# Rhodotorula toruloides RHTO_06350 – Translation initiation factor IF-2

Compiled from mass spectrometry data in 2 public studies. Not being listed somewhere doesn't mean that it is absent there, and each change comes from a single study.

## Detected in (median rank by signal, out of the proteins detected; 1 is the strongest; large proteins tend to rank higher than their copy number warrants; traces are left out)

cultured cells  rank 1100 of 2800 (1 study)

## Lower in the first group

Rhodotorula toruloides cells grown on xylose in batch bioreactors; 120 h stationary phase vs 48 h exponential phase: 1.9× (n=3)
Rhodotorula toruloides cells grown on xylose in batch bioreactors; 168 h late stationary phase vs 48 h exponential phase: 1.6× (n=3)